Saccharomyces cerevisiae ARP4 – Actin-related protein 4

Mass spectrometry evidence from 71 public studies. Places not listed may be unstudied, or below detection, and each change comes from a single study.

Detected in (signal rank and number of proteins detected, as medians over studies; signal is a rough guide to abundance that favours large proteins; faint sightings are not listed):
- cultured cells; rank 1500 of 3400 (63 studies, middle half 1100 to 1700)
- meiotic cells; rank 1300 of 2600 (1 study)
- colonies; rank 1700 of 2500 (1 study)

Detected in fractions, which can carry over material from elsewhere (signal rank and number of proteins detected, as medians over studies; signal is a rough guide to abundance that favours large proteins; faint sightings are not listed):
- cultured cells, chromatin; rank 180 of 4300 (2 studies, 130 to 220)
- cultured cells, nucleus; rank 640 of 3400 (2 studies, 530 to 750)

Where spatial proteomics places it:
- cytosol (UniProt gives nucleus); yeast cells

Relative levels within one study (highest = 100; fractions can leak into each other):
- fractions of cultured cells: whole 100, crude membranes 69, ER membranes, Rtn1 immunoisolation 54, carbonate-washed membranes 42
- fractions of cultured cells: 1,000 g pellet 100, 3,000 g pellet 98, 24,000 g pellet 93, 78,000 g pellet 88, down to cytosol 37

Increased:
- 10 h vs 0 h in sporulation medium, in diploid SK1 budding yeast cells: 1.6-fold (n=3)

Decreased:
- Zeocin vs untreated, in wild-type cells, in chromatin fraction of alpha-factor G1-arrested Saccharomyces cerevisiae cells: 3.3-fold (n=3)

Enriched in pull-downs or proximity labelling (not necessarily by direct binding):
- Hsf1 pull-down vs negative control, both after heat shock, in immunoprecipitates from Saccharomyces cerevisiae cells: quantified only in Hsf1 heat shock (n=3)

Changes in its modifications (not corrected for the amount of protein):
- S349 phosphorylation (P80428): starvation vs exponential growth, in Saccharomyces cerevisiae BY4741 cells: 1.8-fold higher (n=2)
- S353 phosphorylation (P80428): heat shock vs exponential growth, both untreated, in Saccharomyces cerevisiae cells grown in SD medium: quantified only in exponential untreated (n=3)
- T338 phosphorylation (P80428): 8 days of starvation vs exponential growth, both untreated, in Saccharomyces cerevisiae cells grown in SD medium: 86-fold higher (n=3)
- T338 phosphorylation (P80428): heat shock vs exponential growth, both untreated, in Saccharomyces cerevisiae cells grown in SD medium: 3-fold higher (n=3)
- T338 phosphorylation (P80428): starvation vs exponential growth, in Saccharomyces cerevisiae BY4741 cells: 13-fold higher (n=2)